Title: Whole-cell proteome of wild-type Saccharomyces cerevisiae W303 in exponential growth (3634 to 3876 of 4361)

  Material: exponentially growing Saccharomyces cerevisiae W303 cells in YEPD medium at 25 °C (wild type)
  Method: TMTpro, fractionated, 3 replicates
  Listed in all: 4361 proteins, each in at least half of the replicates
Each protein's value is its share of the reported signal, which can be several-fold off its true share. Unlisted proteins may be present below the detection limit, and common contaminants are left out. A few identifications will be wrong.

3634. CSI2 (Chitin synthase 3 complex protein CSI2)  24 ppm
3635. APC5 (Anaphase-promoting complex subunit 5)  24 ppm
3636. SNZ3 (Probable pyridoxal 5'-phosphate synthase subunit SNZ3)  24 ppm
3637. TRS65 (Trafficking protein particle complex II-specific subunit 65)  24 ppm
3638. NSE1 (Non-structural maintenance of chromosomes element 1)  24 ppm
3639. YNR065C (Uncharacterized membrane glycoprotein YNR065C)  24 ppm
3640. TRE2 (Putative zinc metalloprotease TRE2)  24 ppm
3641. SWT1 (Transcriptional protein SWT1)  24 ppm
3642. RAM1 (Protein farnesyltransferase subunit beta)  24 ppm
3643. MRS4 (Mitochondrial RNA-splicing protein MRS4)  24 ppm
3644. SRB8 (Mediator of RNA polymerase II transcription subunit 12)  24 ppm
3645. WSC2 (Cell wall integrity and stress response component 2)  24 ppm
3646. THI11 (4-amino-5-hydroxymethyl-2-methylpyrimidine phosphate synthase THI11)  24 ppm
3647. MRL1 (Mannose 6-phosphate receptor-like protein 1)  24 ppm
3648. YBL081W (Uncharacterized protein YBL081W)  23 ppm
3649. LCD1 (DNA damage checkpoint protein LCD1)  23 ppm
3650. PEX3 (Peroxisomal biogenesis factor 3)  23 ppm
3651. MOG1 (Nuclear import protein MOG1)  23 ppm
3652. TMC1 (AN1-type zinc finger protein TMC1)  23 ppm
3653. UFE1 (Syntaxin UFE1)  23 ppm
3654. GYP6 (GTPase-activating protein GYP6)  23 ppm
3655. PGA1 (GPI mannosyltransferase 2 subunit PGA1)  23 ppm
3656. COQ4 (Ubiquinone biosynthesis protein COQ4, mitochondrial)  23 ppm
3657. GLO4 (Hydroxyacylglutathione hydrolase, mitochondrial)  23 ppm
3658. MRX10 (MIOREX complex component 10)  23 ppm
3659. DDC1 (DNA damage checkpoint protein 1)  23 ppm
3660. ATP23 (Mitochondrial inner membrane protease ATP23)  23 ppm
3661. THI3 (Thiamine metabolism regulatory protein THI3)  23 ppm
3662. NSE3 (Non-structural maintenance of chromosome element 3)  23 ppm
3663. VAM7 (Vacuolar morphogenesis protein 7)  23 ppm
3664. PPH22 (Serine/threonine-protein phosphatase PP2A-2 catalytic subunit)  23 ppm
3665. TY1B-LR3 (Transposon Ty1-LR3 Gag-Pol polyprotein)  23 ppm
3666. RRT8 (Outer spore wall protein RRT8)  23 ppm
3667. MED11 (Mediator of RNA polymerase II transcription subunit 11)  23 ppm
3668. ICE2 (Protein ICE2)  23 ppm
3669. FIG4 (Polyphosphoinositide phosphatase)  23 ppm
3670. TAM41 (Phosphatidate cytidylyltransferase, mitochondrial)  23 ppm
3671. FAR1 (Cyclin-dependent kinase inhibitor FAR1)  23 ppm
3672. ATF1 (Alcohol O-acetyltransferase 1)  23 ppm
3673. TDA1 (Serine/threonine-protein kinase TDA1)  23 ppm
3674. PRP5 (Pre-mRNA-processing ATP-dependent RNA helicase PRP5)  22 ppm
3675. SOL4 (6-phosphogluconolactonase 4)  22 ppm
3676. YPR172W (Pyridoxamine 5'-phosphate oxidase homolog)  22 ppm
3677. VPS71 (Vacuolar protein sorting-associated protein 71)  22 ppm
3678. RMD8 (Sporulation protein RMD8)  22 ppm
3679. PET8 (Putative mitochondrial carrier protein PET8)  22 ppm
3680. SLI15 (Inner centromere protein SLI15)  22 ppm
3681. NPR2 (Nitrogen permease regulator 2)  22 ppm
3682. AME1 (Inner kinetochore subunit AME1)  22 ppm
3683. PTK1 (Serine/threonine-protein kinase PTK1/STK1)  22 ppm
3684. HRD1 (ERAD-associated E3 ubiquitin-protein ligase HRD1)  22 ppm
3685. FTH1 (Iron transporter FTH1)  22 ppm
3686. CUP1-2 (Copper metallothionein 1-2)  22 ppm
3687. EFM2 (Protein-lysine N-methyltransferase EFM2)  22 ppm
3688. MSL1 (U2 small nuclear ribonucleoprotein B'')  22 ppm
3689. CBS1 (Cytochrome b translational activator protein CBS1, mitochondrial)  22 ppm
3690. RIM15 (Serine/threonine-protein kinase RIM15)  22 ppm
3691. MEP2 (Ammonium transporter MEP2)  22 ppm
3692. YOR296W (Uncharacterized protein YOR296W)  22 ppm
3693. STP3 (Zinc finger protein STP3)  22 ppm
3694. YGL185C (Putative 2-hydroxyacid dehydrogenase YGL185C)  22 ppm
3695. YOR022C (Probable phospholipase YOR022C, mitochondrial)  22 ppm
3696. CWC21 (Pre-mRNA-splicing factor CWC21)  22 ppm
3697. YDR415C (Probable aminopeptidase YDR415C)  22 ppm
3698. MRPL38 (Large ribosomal subunit protein uL14m)  22 ppm
3699. ARG81 (Arginine metabolism regulation protein II)  22 ppm
3700. SFL1 (Flocculation suppression protein)  22 ppm
3701. UPS1 (Protein UPS1, mitochondrial)  22 ppm
3702. SPC98 (Spindle pole body component SPC98)  22 ppm
3703. MNT2 (Alpha-1,3-mannosyltransferase MNT2)  22 ppm
3704. VAC7 (Vacuolar segregation protein 7)  22 ppm
3705. MCM22 (Inner kinetochore subunit MCM22)  22 ppm
3706. PET309 (Mitochondrial COX1 translation regulator PET309)  22 ppm
3707. POP5 (Ribonuclease P/MRP protein subunit POP5)  22 ppm
3708. RAD6 (Ubiquitin-conjugating enzyme E2 2)  22 ppm
3709. SNL1 (HSP70 co-chaperone SNL1)  22 ppm
3710. AIM25 (Altered inheritance rate of mitochondria protein 25)  22 ppm
3711. FMT1 (Methionyl-tRNA formyltransferase, mitochondrial)  22 ppm
3712. COA4 (Cytochrome oxidase assembly factor 4)  22 ppm
3713. MDM32 (Mitochondrial distribution and morphology protein 32)  22 ppm
3714. NDE2 (External NADH-ubiquinone oxidoreductase 2, mitochondrial)  21 ppm
3715. VHR2 (Transcription factor VHR2)  21 ppm
3716. YLR152C (Uncharacterized transporter YLR152C)  21 ppm
3717. YER137C (Uncharacterized protein YEL137C)  21 ppm
3718. YGR201C (Putative elongation factor 1 gamma homolog)  21 ppm
3719. CBP1 (Cytochrome B pre-mRNA-processing protein 1)  21 ppm
3720. TAH1 (TPR repeat-containing protein associated with Hsp90)  21 ppm
3721. CAT2 (Carnitine O-acetyltransferase, mitochondrial)  21 ppm
3722. POL32 (DNA polymerase delta subunit 3)  21 ppm
3723. SNU66 (66 kDa U4/U6.U5 small nuclear ribonucleoprotein component)  21 ppm
3724. GID8 (GID complex subunit 8)  21 ppm
3725. AGP2 (General amino acid permease AGP2)  21 ppm
3726. ALG6 (Dolichyl pyrophosphate Man9GlcNAc2 alpha-1,3-glucosyltransferase)  21 ppm
3727. MDH2 (Malate dehydrogenase, cytoplasmic)  21 ppm
3728. SFK1 (Protein SFK1)  21 ppm
3729. HOS2 (Probable histone deacetylase HOS2)  21 ppm
3730. YPQ2 (Vacuolar arginine/histidine antiporter YPQ2)  21 ppm
3731. RCR2 (Protein RCR2)  21 ppm
3732. YGL242C (Ankyrin repeat-containing protein YGL242C)  21 ppm
3733. MPO1 (2-hydroxy-palmitic acid dioxygenase MPO1)  21 ppm
3734. DCN1 (Defective in cullin neddylation protein 1)  21 ppm
3735. ASG7 (Protein ASG7)  21 ppm
3736. MPS2 (Monopolar spindle protein 2)  21 ppm
3737. DAS1 (F-box protein DAS1)  21 ppm
3738. CPR2 (Peptidyl-prolyl cis-trans isomerase B)  21 ppm
3739. HIR1 (Protein HIR1)  21 ppm
3740. RAF1 (Trans-acting factor D)  21 ppm
3741. YOL036W (Uncharacterized protein YOL036W)  21 ppm
3742. SAN1 (Protein SAN1)  21 ppm
3743. SSU72 (RNA polymerase II subunit A C-terminal domain phosphatase SSU72)  21 ppm
3744. CIN2 (Tubulin-specific chaperone C)  21 ppm
3745. HUA1 (Proline-rich protein HUA1)  21 ppm
3746. FOX2 (Peroxisomal hydratase-dehydrogenase-epimerase)  20 ppm
3747. PPE1 (Protein phosphatase methylesterase 1)  20 ppm
3748. TMS1 (Membrane protein TMS1)  20 ppm
3749. KCH1 (Low affinity K(+) transporter 1)  20 ppm
3750. RAD26 (DNA repair and recombination protein RAD26)  20 ppm
3751. MEH1 (Protein MEH1)  20 ppm
3752. APQ12 (Nuclear membrane organization protein APQ12)  20 ppm
3753. SIA1 (Protein SIA1)  20 ppm
3754. SPT10 (Protein SPT10)  20 ppm
3755. MIX23 (Mitochondrial intermembrane space cysteine motif-containing protein MIX23)  20 ppm
3756. APS1 (AP-1 complex subunit sigma-1)  20 ppm
3757. RAD7 (DNA repair protein RAD7)  20 ppm
3758. PCP1 (Rhomboid protein 1, mitochondrial)  20 ppm
3759. ZDS2 (Protein ZDS2)  20 ppm
3760. GPC1 (Glycerophosphocholine acyltransferase 1)  20 ppm
3761. ELF1 (Transcription elongation factor 1)  20 ppm
3762. SDH6 (Succinate dehydrogenase assembly factor 1, mitochondrial)  20 ppm
3763. ISU1 (Iron sulfur cluster assembly protein 1, mitochondrial)  20 ppm
3764. DSF2 (Protein DSF2)  20 ppm
3765. NTG1 (Endonuclease III homolog 1)  20 ppm
3766. BSC6 (Bypass of stop codon protein 6)  20 ppm
3767. MRX8 (MIOREX complex component 8)  20 ppm
3768. CTO1 (Cold tolerance protein 1)  20 ppm
3769. GPM2 (Phosphoglycerate mutase 2)  20 ppm
3770. AIM11 (Altered inheritance of mitochondria protein 11)  20 ppm
3771. JJJ2 (J protein JJJ2)  20 ppm
3772. FMO1 (Thiol-specific monooxygenase)  20 ppm
3773. FDH1 (Formate dehydrogenase 1)  20 ppm
3774. CDC13 (Cell division control protein 13)  20 ppm
3775. YMR155W (Uncharacterized membrane protein YMR155W)  20 ppm
3776. KTD1 (Protein-toxin resistance protein KTD1)  19 ppm
3777. FAR7 (Factor arrest protein 7)  19 ppm
3778. SAS5 (Something about silencing protein 5)  19 ppm
3779. MMM1 (Maintenance of mitochondrial morphology protein 1)  19 ppm
3780. YIP4 (Protein YIP4)  19 ppm
3781. SNZ1 (Pyridoxal 5'-phosphate synthase subunit SNZ1)  19 ppm
3782. YLR407W (Uncharacterized protein YLR407W)  19 ppm
3783. ELG1 (Telomere length regulation protein ELG1)  19 ppm
3784. SSU1 (Sulfite efflux pump SSU1)  19 ppm
3785. GTT2 (Glutathione S-transferase 2)  19 ppm
3786. MSB2 (Signaling mucin MSB2)  19 ppm
3787. RCN1 (Calcipressin-like protein)  19 ppm
3788. RRN3 (RNA polymerase I-specific transcription initiation factor RRN3)  19 ppm
3789. MIX14 (Mitochondrial intermembrane space cysteine motif-containing protein MIX14)  19 ppm
3790. PCL8 (PHO85 cyclin-8)  19 ppm
3791. UBP5 (Ubiquitin carboxyl-terminal hydrolase 5)  19 ppm
3792. SHE2 (SWI5-dependent HO expression protein 2)  19 ppm
3793. YLR177W (Uncharacterized protein YLR177W)  19 ppm
3794. WAR1 (Weak acid resistance protein 1)  19 ppm
3795. YLR001C (FAS1 domain-containing protein YLR001C)  19 ppm
3796. MRS3 (Mitochondrial RNA-splicing protein MRS3)  19 ppm
3797. HSH49 (Protein HSH49)  19 ppm
3798. RPR2 (Ribonuclease P protein subunit RPR2)  19 ppm
3799. MMR1 (Mitochondrial MYO2 receptor-related protein 1)  19 ppm
3800. STE18 (Guanine nucleotide-binding protein subunit gamma)  19 ppm
3801. HSK3 (DASH complex subunit HSK3)  19 ppm
3802. PKH2 (Serine/threonine-protein kinase PKH2)  19 ppm
3803. MIH1 (M-phase inducer phosphatase)  19 ppm
3804. HRT3 (F-box protein HRT3)  19 ppm
3805. ATS1 (Protein KTI13)  19 ppm
3806. HMX1 (Heme-binding protein HMX1)  19 ppm
3807. ZRC1 (Vacuolar zinc transporter ZRC1)  19 ppm
3808. DML1 (Protein DML1)  19 ppm
3809. SCS3 (Acyl-coenzyme A diphosphatase SCS3)  19 ppm
3810. YIF1 (Protein transport protein YIF1)  19 ppm
3811. TIM18 (Mitochondrial import inner membrane translocase subunit TIM18)  19 ppm
3812. AIM7 (Protein AIM7)  19 ppm
3813. RRD1 (Serine/threonine-protein phosphatase 2A activator 1)  18 ppm
3814. LIP1 (Ceramide synthase subunit LIP1)  18 ppm
3815. BUD16 (Putative pyridoxal kinase BUD16)  18 ppm
3816. URN1 (Pre-mRNA-splicing factor URN1)  18 ppm
3817. BUB2 (Mitotic check point protein BUB2)  18 ppm
3818. YNL095C (Uncharacterized transporter YNL095C)  18 ppm
3819. SSF2 (Ribosome biogenesis protein SSF2)  18 ppm
3820. IRC8 (Uncharacterized protein IRC8)  18 ppm
3821. ASA1 (ASTRA-associated protein 1)  18 ppm
3822. YML119W (Uncharacterized protein YML119W)  18 ppm
3823. PEX12 (Peroxisome assembly protein 12)  18 ppm
3824. HFA1 (Acetyl-CoA carboxylase, mitochondrial)  18 ppm
3825. MET31 (Transcriptional regulator MET31)  18 ppm
3826. TPT1 (tRNA 2'-phosphotransferase)  18 ppm
3827. YLR149C (Uncharacterized protein YLR149C)  18 ppm
3828. YPS1 (Aspartic proteinase 3)  18 ppm
3829. MDM34 (Mitochondrial distribution and morphology protein 34)  18 ppm
3830. ARG2 (Amino-acid acetyltransferase, mitochondrial)  18 ppm
3831. ICT1 (1-acylglycerol-3-phosphate O-acyltransferase ICT1)  18 ppm
3832. NSL1 (Kinetochore-associated protein NSL1)  18 ppm
3833. YMR265C (Uncharacterized protein YMR265C)  18 ppm
3834. YIL067C (Uncharacterized protein YIL067C)  18 ppm
3835. YAP1801 (Clathrin coat assembly protein AP180A)  18 ppm
3836. COX7 (Cytochrome c oxidase subunit 7, mitochondrial)  18 ppm
3837. TFC8 (Transcription factor tau 60 kDa subunit)  18 ppm
3838. MTG2 (GTPase MTG2, mitochondrial)  18 ppm
3839. YPR098C (Uncharacterized mitochondrial outer membrane protein YPR098C)  18 ppm
3840. ARE1 (Sterol O-acyltransferase 1)  18 ppm
3841. MET30 (F-box protein MET30)  18 ppm
3842. SAS3 (Histone acetyltransferase SAS3)  18 ppm
3843. SEC11 (Signal peptidase complex catalytic subunit SEC11)  18 ppm
3844. PEX17 (Peroxisomal membrane protein PEX17)  18 ppm
3845. YVC1 (Calcium channel YVC1)  18 ppm
3846. NKP1 (Inner kinetochore subunit NKP1)  18 ppm
3847. CCC2 (Copper-transporting ATPase)  18 ppm
3848. RUB1 (NEDD8-like protein RUB1)  18 ppm
3849. RPB9 (DNA-directed RNA polymerase II subunit RPB9)  18 ppm
3850. TVP38 (Golgi apparatus membrane protein TVP38)  18 ppm
3851. MET8 (Siroheme biosynthesis protein MET8)  18 ppm
3852. COS5 (Protein COS5)  18 ppm
3853. MUB1 (MYND-type zinc finger protein MUB1)  18 ppm
3854. FSH2 (Family of serine hydrolases 2)  18 ppm
3855. ROX1 (Repressor ROX1)  18 ppm
3856. ECM19 (Protein ECM19)  17 ppm
3857. ATG4 (Cysteine protease ATG4)  17 ppm
3858. SYF2 (Pre-mRNA-splicing factor SYF2)  17 ppm
3859. GPI15 (Phosphatidylinositol N-acetylglucosaminyltransferase subunit GPI15)  17 ppm
3860. SAL1 (Truncated non-functional calcium-binding mitochondrial carrier SAL1-1)  17 ppm
3861. RHO2 (GTP-binding protein RHO2)  17 ppm
3862. ALD2 (Aldehyde dehydrogenase [NAD(P)+] 1)  17 ppm
3863. RRN9 (RNA polymerase I-specific transcription initiation factor RRN9)  17 ppm
3864. LPP1 (Lipid phosphate phosphatase 1)  17 ppm
3865. YMR114C (Abasic site processing protein YMR114C)  17 ppm
3866. PEX29 (Peroxisomal membrane protein PEX29)  17 ppm
3867. MDM31 (Mitochondrial distribution and morphology protein 31)  17 ppm
3868. MST28 (Multicopy suppressor of SEC21 protein 28)  17 ppm
3869. MDM1 (Structural protein MDM1)  17 ppm
3870. ELC1 (Elongin-C)  17 ppm
3871. LDB17 (Protein LDB17)  17 ppm
3872. OKP1 (Inner kinetochore subunit OKP1)  17 ppm
3873. PPN2 (Zinc-dependent endopolyphosphatase)  17 ppm
3874. SEN2 (tRNA-splicing endonuclease subunit SEN2)  17 ppm
3875. YJR124C (Uncharacterized membrane protein YJR124C)  17 ppm
3876. QRI7 (tRNA N6-adenosine threonylcarbamoyltransferase, mitochondrial)  17 ppm